== Cavia porcellus RAP1A Uncharacterized protein ==

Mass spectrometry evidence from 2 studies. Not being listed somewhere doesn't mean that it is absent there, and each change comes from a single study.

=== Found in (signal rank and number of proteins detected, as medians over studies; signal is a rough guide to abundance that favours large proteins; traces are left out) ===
• cochlea — no. 190 of 1300 (1 study)
• choroid — no. 3000 of 6700 (1 study)
• retina — no. 3400 of 6600 (1 study)
• sclera — no. 3300 of 6100 (1 study)